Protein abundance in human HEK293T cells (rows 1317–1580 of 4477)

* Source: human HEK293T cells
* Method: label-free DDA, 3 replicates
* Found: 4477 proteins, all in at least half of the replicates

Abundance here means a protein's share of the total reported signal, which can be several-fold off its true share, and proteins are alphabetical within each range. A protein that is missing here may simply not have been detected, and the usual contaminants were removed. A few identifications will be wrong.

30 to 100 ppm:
* AAMP – Angio-associated migratory cell protein [Q13685]
* ACAD9 – Complex I assembly factor ACAD9, mitochondrial [Q9H845]
* ACTL6A – Actin-like protein 6A [O96019]
* ADI1 – Acireductone dioxygenase [Q9BV57]
* ALG5 – Dolichyl-phosphate beta-glucosyltransferase [Q9Y673]
* ANKFY1 – Rabankyrin-5 [Q9P2R3]
* AP2M1 – AP-2 complex subunit mu [Q96CW1]
* AP2S1 – AP-2 complex subunit sigma [P53680]
* ARL2 – ADP-ribosylation factor-like protein 2 [P36404]
* ARL6IP1 – ADP-ribosylation factor-like protein 6-interacting protein 1 [Q15041]
* ARPC1B – Actin-related protein 2/3 complex subunit 1B [O15143]
* ATP6V1C1 – V-type proton ATPase subunit C 1 [P21283]
* ATPAF1 – ATP synthase mitochondrial F1 complex assembly factor 1 [Q5TC12]
* BAX – Apoptosis regulator BAX [Q07812]
* BAZ1A – Bromodomain adjacent to zinc finger domain protein 1A [Q9NRL2]
* BLVRB – Flavin reductase (NADPH) [P30043]
* BSG – Basigin [P35613]
* CA8 – Carbonic anhydrase-related protein [P35219]
* CBX1 – Chromobox protein homolog 1 [P83916]
* CCAR1 – Cell division cycle and apoptosis regulator protein 1 [Q8IX12]
* CCDC47 – PAT complex subunit CCDC47 [Q96A33]
* CD63 – CD63 antigen [P08962]
* CDC123 – Translation initiation factor eIF2 assembly protein [O75794]
* CDC42 – Cell division control protein 42 homolog [P60953]
* CDIPT – CDP-diacylglycerol--inositol 3-phosphatidyltransferase [O14735]
* CENPV – Centromere protein V [Q7Z7K6]
* CHMP1A – Charged multivesicular body protein 1a [Q9HD42]
* CHMP5 – Charged multivesicular body protein 5 [Q9NZZ3]
* CIAPIN1 – Anamorsin [Q6FI81]
* CKAP2 – Cytoskeleton-associated protein 2 [Q8WWK9]
* CLPB – Mitochondrial disaggregase [Q9H078]
* CLPX – ATP-dependent clpX-like chaperone, mitochondrial [O76031]
* CMSS1 – Protein CMSS1 [Q9BQ75]
* CNP – 2',3'-cyclic-nucleotide 3'-phosphodiesterase [P09543]
* CNPY2 – Protein canopy homolog 2 [Q9Y2B0]
* COPS7A – COP9 signalosome complex subunit 7a [Q9UBW8]
* COPZ1 – Coatomer subunit zeta-1 [P61923]
* COTL1 – Coactosin-like protein [Q14019]
* COX15 – Heme A synthase COX15 [Q7KZN9]
* COX6C – Cytochrome c oxidase subunit 6C [P09669]
* CPNE1 – Copine-1 [Q99829]
* CPSF3 – Cleavage and polyadenylation specificity factor subunit 3 [Q9UKF6]
* CRK – Adapter molecule crk [P46108]
* CRYZ – Quinone oxidoreductase [Q08257]
* CSK – Tyrosine-protein kinase CSK [P41240]
* CTBP1 – C-terminal-binding protein 1 [Q13363]
* CTBP2 – C-terminal-binding protein 2 [P56545]
* CTNNB1 – Catenin beta-1 [P35222]
* CYB5B – Cytochrome b5 type B [O43169]
* DBI – Acyl-CoA-binding protein [P07108]
* DDAH1 – N(G),N(G)-dimethylarginine dimethylaminohydrolase 1 [O94760]
* DDX23 – Probable ATP-dependent RNA helicase DDX23 [Q9BUQ8]
* DDX39A – ATP-dependent RNA helicase DDX39A [O00148]
* DDX50 – ATP-dependent RNA helicase DDX50 [Q9BQ39]
* DDX54 – ATP-dependent RNA helicase DDX54 [Q8TDD1]
* DENR – Density-regulated protein [O43583]
* DHCR24 – Delta(24)-sterol reductase [Q15392]
* DHFR – Dihydrofolate reductase [P00374]
* DHX16 – Pre-mRNA-splicing factor ATP-dependent RNA helicase DHX16 [O60231]
* DHX37 – Probable ATP-dependent RNA helicase DHX37 [Q8IY37]
* DNAJA3 – DnaJ homolog subfamily A member 3, mitochondrial [Q96EY1]
* DOHH – Deoxyhypusine hydroxylase [Q9BU89]
* DPP3 – Dipeptidyl peptidase 3 [Q9NY33]
* ECHDC1 – Ethylmalonyl-CoA decarboxylase [Q9NTX5]
* ECI2 – Enoyl-CoA delta isomerase 2 [O75521]
* EIF2B4 – Translation initiation factor eIF2B subunit delta [Q9UI10]
* EIF2S2 – Eukaryotic translation initiation factor 2 subunit 2 [P20042]
* EMC3 – ER membrane protein complex subunit 3 [Q9P0I2]
* EPB41 – Protein 4.1 [P11171]
* EWSR1 – RNA-binding protein EWS [Q01844]
* EXOC2 – Exocyst complex component 2 [Q96KP1]
* EXOSC1 – Exosome complex component CSL4 [Q9Y3B2]
* EXOSC10 – Exosome complex component 10 [Q01780]
* EXOSC5 – Exosome complex component RRP46 [Q9NQT4]
* EXOSC8 – Exosome complex component RRP43 [Q96B26]
* FAF1 – FAS-associated factor 1 [Q9UNN5]
* FAF2 – FAS-associated factor 2 [Q96CS3]
* FLII – Protein flightless-1 homolog [Q13045]
* FLNB – Filamin-B [O75369]
* FOXK1 – Forkhead box protein K1 [P85037]
* GATD3B – Putative glutamine amidotransferase-like class 1 domain-containing protein 3B, mitochondrial [A0A0B4J2D5]
* GGCT – Gamma-glutamylcyclotransferase [O75223]
* GINS3 – DNA replication complex GINS protein PSF3 [Q9BRX5]
* GNPNAT1 – Glucosamine 6-phosphate N-acetyltransferase [Q96EK6]
* GPD1L – Glycerol-3-phosphate dehydrogenase 1-like protein [Q8N335]
* GRSF1 – G-rich sequence factor 1 [Q12849]
* GSR – Glutathione reductase, mitochondrial [P00390]
* GSTM2 – Glutathione S-transferase Mu 2 [P28161]
* GTF2F1 – General transcription factor IIF subunit 1 [P35269]
* GTF2F2 – General transcription factor IIF subunit 2 [P13984]
* GTF3C5 – General transcription factor 3C polypeptide 5 [Q9Y5Q8]
* GTPBP1 – GTP-binding protein 1 [O00178]
* H1-0 – Histone H1.0 [P07305]
* H2AC21 – Histone H2A type 2-B [Q8IUE6]
* HCCS – Holocytochrome c-type synthase [P53701]
* HDHD5 – Haloacid dehalogenase-like hydrolase domain-containing 5 [Q9BXW7]
* HIBADH – 3-hydroxyisobutyrate dehydrogenase, mitochondrial [P31937]
* HIBCH – 3-hydroxyisobutyryl-CoA hydrolase, mitochondrial [Q6NVY1]
* HNRNPH2 – Heterogeneous nuclear ribonucleoprotein H2 [P55795]
* HOXB9 – Homeobox protein Hox-B9 [P17482]
* HSD17B11 – Estradiol 17-beta-dehydrogenase 11 [Q8NBQ5]
* HSDL2 – Hydroxysteroid dehydrogenase-like protein 2 [Q6YN16]
* HSPB1 – Heat shock protein beta-1 [P04792]
* IBA57 – Iron-sulfur cluster assembly factor IBA57, mitochondrial [Q5T440]
* IDH3G – Isocitrate dehydrogenase [NAD] subunit gamma, mitochondrial [P51553]
* IFT27 – Intraflagellar transport protein 27 homolog [Q9BW83]
* IGBP1 – Immunoglobulin-binding protein 1 [P78318]
* IMP3 – U3 small nucleolar ribonucleoprotein protein IMP3 [Q9NV31]
* ITPA – Inosine triphosphate pyrophosphatase [Q9BY32]
* JPT2 – Jupiter microtubule associated homolog 2 [Q9H910]
* JUP – Junction plakoglobin [P14923]
* KIF2A – Kinesin-like protein KIF2A [O00139]
* KRR1 – KRR1 small subunit processome component homolog [Q13601]
* LAS1L – Ribosomal biogenesis protein LAS1L [Q9Y4W2]
* LIN7C – Protein lin-7 homolog C [Q9NUP9]
* LSM2 – U6 snRNA-associated Sm-like protein LSm2 [Q9Y333]
* LSM7 – U6 snRNA-associated Sm-like protein LSm7 [Q9UK45]
* LUC7L3 – Luc7-like protein 3 [O95232]
* LZTFL1 – Leucine zipper transcription factor-like protein 1 [Q9NQ48]
* MAP1LC3B2 – Microtubule-associated protein 1 light chain 3 beta 2 [A6NCE7]
* MAPK14 – Mitogen-activated protein kinase 14 [Q16539]
* MAPRE2 – Microtubule-associated protein RP/EB family member 2 [Q15555]
* MBD3 – Methyl-CpG-binding domain protein 3 [O95983]
* MCCC2 – Methylcrotonoyl-CoA carboxylase beta chain, mitochondrial [Q9HCC0]
* METAP2 – Methionine aminopeptidase 2 [P50579]
* MMS19 – MMS19 nucleotide excision repair protein homolog [Q96T76]
* MMTAG2 – Multiple myeloma tumor-associated protein 2 [Q9BU76]
* MORF4L2 – Mortality factor 4-like protein 2 [Q15014]
* MPG – DNA-3-methyladenine glycosylase [P29372]
* MPI – Mannose-6-phosphate isomerase [P34949]
* MRE11 – Double-strand break repair protein MRE11 [P49959]
* MRPL13 – Large ribosomal subunit protein uL13m [Q9BYD1]
* MRPL16 – Large ribosomal subunit protein uL16m [Q9NX20]
* MRPL21 – Large ribosomal subunit protein bL21m [Q7Z2W9]
* MRPL22 – Large ribosomal subunit protein uL22m [Q9NWU5]
* MRPL24 – Large ribosomal subunit protein uL24m [Q96A35]
* MRPL37 – Large ribosomal subunit protein mL37 [Q9BZE1]
* MRPL46 – Large ribosomal subunit protein mL46 [Q9H2W6]
* MRPS31 – Small ribosomal subunit protein mS31 [Q92665]
* MRPS35 – Small ribosomal subunit protein mS35 [P82673]
* MT-ATP6 – ATP synthase F(0) complex subunit a [P00846]
* MTA1 – Metastasis-associated protein MTA1 [Q13330]
* MTCH1 – Mitochondrial carrier homolog 1 [Q9NZJ7]
* MTX1 – Metaxin-1 [Q13505]
* NAA25 – N-alpha-acetyltransferase 25, NatB auxiliary subunit [Q14CX7]
* NANS – N-acetylneuraminate-9-phosphate synthase [Q9NR45]
* NCAPH – Condensin complex subunit 2 [Q15003]
* NCLN – BOS complex subunit NCLN [Q969V3]
* NCSTN – Nicastrin [Q92542]
* NDUFA10 – NADH dehydrogenase [ubiquinone] 1 alpha subcomplex subunit 10, mitochondrial [O95299]
* NDUFA5 – NADH dehydrogenase [ubiquinone] 1 alpha subcomplex subunit 5 [Q16718]
* NDUFAB1 – Acyl carrier protein, mitochondrial [O14561]
* NDUFS8 – NADH dehydrogenase [ubiquinone] iron-sulfur protein 8, mitochondrial [O00217]
* NDUFV1 – NADH dehydrogenase [ubiquinone] flavoprotein 1, mitochondrial [P49821]
* NDUFV2 – NADH dehydrogenase [ubiquinone] flavoprotein 2, mitochondrial [P19404]
* NECAP2 – Adaptin ear-binding coat-associated protein 2 [Q9NVZ3]
* NRAS – GTPase NRas [P01111]
* NT5DC1 – 5'-nucleotidase domain-containing protein 1 [Q5TFE4]
* NUP210 – Nuclear pore membrane glycoprotein 210 [Q8TEM1]
* NXF1 – Nuclear RNA export factor 1 [Q9UBU9]
* OCIAD1 – OCIA domain-containing protein 1 [Q9NX40]
* OXSR1 – Serine/threonine-protein kinase OSR1 [O95747]
* PAK2 – Serine/threonine-protein kinase PAK 2 [Q13177]
* PBDC1 – Protein PBDC1 [Q9BVG4]
* PCBP3 – Poly(rC)-binding protein 3 [P57721]
* PDE12 – 2',5'-phosphodiesterase 12 [Q6L8Q7]
* PDS5B – Sister chromatid cohesion protein PDS5 homolog B [Q9NTI5]
* PFDN1 – Prefoldin subunit 1 [O60925]
* PKN2 – Serine/threonine-protein kinase N2 [Q16513]
* PLD3 – 5'-3' exonuclease PLD3 [Q8IV08]
* PLPBP – Pyridoxal phosphate homeostasis protein [O94903]
* PMVK – Phosphomevalonate kinase [Q15126]
* POLD1 – DNA polymerase delta catalytic subunit [P28340]
* POLR1C – DNA-directed RNA polymerases I and III subunit RPAC1 [O15160]
* POLR2G – DNA-directed RNA polymerase II subunit RPB7 [P62487]
* POLR3D – DNA-directed RNA polymerase III subunit RPC4 [P05423]
* POP1 – Ribonucleases P/MRP protein subunit POP1 [Q99575]
* PPIL1 – Peptidyl-prolyl cis-trans isomerase-like 1 [Q9Y3C6]
* PPP1CB – Serine/threonine-protein phosphatase PP1-beta catalytic subunit [P62140]
* PPP2R5D – Serine/threonine-protein phosphatase 2A 56 kDa regulatory subunit delta isoform [Q14738]
* PPP6R3 – Serine/threonine-protein phosphatase 6 regulatory subunit 3 [Q5H9R7]
* PPWD1 – Peptidylprolyl isomerase domain and WD repeat-containing protein 1 [Q96BP3]
* PREP – Prolyl endopeptidase [P48147]
* PRIM1 – DNA primase small subunit [P49642]
* PRMT3 – Protein arginine N-methyltransferase 3 [O60678]
* PRPS2 – Ribose-phosphate pyrophosphokinase 2 [P11908]
* PSAP – Prosaposin [P07602]
* PSME2 – Proteasome activator complex subunit 2 [Q9UL46]
* PUM1 – Pumilio homolog 1 [Q14671]
* PYCR3 – Pyrroline-5-carboxylate reductase 3 [Q53H96]
* PYGB – Glycogen phosphorylase, brain form [P11216]
* QKI – KH domain-containing RNA-binding protein QKI [Q96PU8]
* RAB3D – Ras-related protein Rab-3D [O95716]
* RAB3GAP2 – Rab3 GTPase-activating protein non-catalytic subunit [Q9H2M9]
* RABGGTB – Geranylgeranyl transferase type-2 subunit beta [P53611]
* RAD50 – DNA repair protein RAD50 [Q92878]
* RALB – Ras-related protein Ral-B [P11234]
* RDH11 – Retinol dehydrogenase 11 [Q8TC12]
* RHOA – Transforming protein RhoA [P61586]
* RIDA – 2-iminobutanoate/2-iminopropanoate deaminase [P52758]
* RNASEH2A – Ribonuclease H2 subunit A [O75792]
* RNF40 – E3 ubiquitin-protein ligase BRE1B [O75150]
* RTN3 – Reticulon-3 [O95197]
* RTN4 – Reticulon-4 [Q9NQC3]
* SAFB2 – Scaffold attachment factor B2 [Q14151]
* SAMHD1 – Deoxynucleoside triphosphate triphosphohydrolase SAMHD1 [Q9Y3Z3]
* SART1 – U4/U6.U5 tri-snRNP-associated protein 1 [O43290]
* SCD – Stearoyl-CoA desaturase [O00767]
* SCFD1 – Sec1 family domain-containing protein 1 [Q8WVM8]
* SEC23IP – SEC23-interacting protein [Q9Y6Y8]
* SEC61B – Protein transport protein Sec61 subunit beta [P60468]
* SF3A2 – Splicing factor 3A subunit 2 [Q15428]
* SH3GL1 – Endophilin-A2 [Q99961]
* SIGMAR1 – Sigma non-opioid intracellular receptor 1 [Q99720]
* SLC25A17 – Peroxisomal membrane protein PMP34 [O43808]
* SLC25A24 – Mitochondrial adenyl nucleotide antiporter SLC25A24 [Q6NUK1]
* SLC25A4 – ADP/ATP translocase 1 [P12235]
* SMNDC1 – Survival of motor neuron-related-splicing factor 30 [O75940]
* SNAP29 – Synaptosomal-associated protein 29 [O95721]
* SNRPB2 – U2 small nuclear ribonucleoprotein B'' [P08579]
* SPAG9 – C-Jun-amino-terminal kinase-interacting protein 4 [O60271]
* STAG2 – Cohesin subunit SA-2 [Q8N3U4]
* STOML2 – Stomatin-like protein 2, mitochondrial [Q9UJZ1]
* STX12 – Syntaxin-12 [Q86Y82]
* SUMO1 – Small ubiquitin-related modifier 1 [P63165]
* SUPT6H – Transcription elongation factor SPT6 [Q7KZ85]
* SURF4 – Surfeit locus protein 4 [O15260]
* TACO1 – Translational activator of cytochrome c oxidase 1 [Q9BSH4]
* TBCB – Tubulin-folding cofactor B [Q99426]
* TFG – Protein TFG [Q92734]
* TFIP11 – Tuftelin-interacting protein 11 [Q9UBB9]
* THOP1 – Thimet oligopeptidase [P52888]
* TK1 – Thymidine kinase, cytosolic [P04183]
* TMCO1 – Calcium load-activated calcium channel [Q9UM00]
* TMEM43 – Transmembrane protein 43 [Q9BTV4]
* TNPO3 – Transportin-3 [Q9Y5L0]
* TP53RK – EKC/KEOPS complex subunit TP53RK [Q96S44]
* TPP2 – Tripeptidyl-peptidase 2 [P29144]
* TRAPPC3 – Trafficking protein particle complex subunit 3 [O43617]
* TRUB1 – Pseudouridylate synthase TRUB1 [Q8WWH5]
* TUBA8 – Tubulin alpha-8 chain [Q9NY65]
* TUBG1 – Tubulin gamma-1 chain [P23258]
* TXLNG – Gamma-taxilin [Q9NUQ3]
* TXNDC12 – Thioredoxin domain-containing protein 12 [O95881]
* UBA3 – NEDD8-activating enzyme E1 catalytic subunit [Q8TBC4]
* UBE2V1 – Ubiquitin-conjugating enzyme E2 variant 1 [Q13404]
* UBXN1 – UBX domain-containing protein 1 [Q04323]
* UHRF1 – E3 ubiquitin-protein ligase UHRF1 [Q96T88]
* UTP11 – Probable U3 small nucleolar RNA-associated protein 11 [Q9Y3A2]
* UTP14A – U3 small nucleolar RNA-associated protein 14 homolog A [Q9BVJ6]
* UTP4 – U3 small nucleolar RNA-associated protein 4 homolog [Q969X6]
* VAMP7 – Vesicle-associated membrane protein 7 [P51809]
* WDR46 – WD repeat-containing protein 46 [O15213]
* WDR5 – WD repeat-containing protein 5 [P61964]
* XPNPEP1 – Xaa-Pro aminopeptidase 1 [Q9NQW7]
* YKT6 – Synaptobrevin homolog YKT6 [O15498]
* YRDC – Threonylcarbamoyl-AMP synthase [Q86U90]
* YTHDF2 – YTH domain-containing family protein 2 [Q9Y5A9]
* ZC3H15 – Zinc finger CCCH domain-containing protein 15 [Q8WU90]
* ZC3HAV1 – Zinc finger CCCH-type antiviral protein 1 [Q7Z2W4]
* ZMPSTE24 – CAAX prenyl protease 1 homolog [O75844]
* ZNF207 – BUB3-interacting and GLEBS motif-containing protein ZNF207 [O43670]
* ZNF326 – DBIRD complex subunit ZNF326 [Q5BKZ1]
* ZRANB2 – Zinc finger Ran-binding domain-containing protein 2 [O95218]